## Peptidase_M14 domain-containing protein (AGBL4), Gallus gallus

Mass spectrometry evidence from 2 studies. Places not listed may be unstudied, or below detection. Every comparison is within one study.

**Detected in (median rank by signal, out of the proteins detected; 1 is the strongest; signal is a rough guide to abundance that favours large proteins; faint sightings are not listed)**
chondrogenic micromass culture; #1600 of 5900 (1 study)

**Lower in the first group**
day 15 vs day 1 of chondrogenic culture — chondrogenic micromass cultures from chicken embryonic limb bud chondroprogenitor cells — quantified only in Day 1 (n=3)
day 6 vs day 1 of chondrogenic culture — chondrogenic micromass cultures from chicken embryonic limb bud chondroprogenitor cells — quantified only in Day 1 (n=3)

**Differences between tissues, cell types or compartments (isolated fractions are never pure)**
migrasomes (collagen) vs cell body — Gallus gallus embryo cells — 1.8-fold higher (n=3)